Caenorhabditis elegans CELE_ZK792.1, Acid phosphatase-like protein 2

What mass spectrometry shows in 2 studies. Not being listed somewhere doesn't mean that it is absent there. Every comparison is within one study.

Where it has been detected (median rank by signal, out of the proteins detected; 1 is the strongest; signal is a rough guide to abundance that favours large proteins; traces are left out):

young adult | rank 3200 of 5400 (1 study)

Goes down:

UV-B (60 mJ/cm2, 6 h) vs mock treatment [whole L1 larvae of Caenorhabditis elegans (wild type N2)]: 3.8-fold (n=5)
UV-B (60 mJ/cm2, 6 h) vs mock treatment [whole L1 larvae of Caenorhabditis elegans lin-52(n771) mutants]: 4-fold (n=5)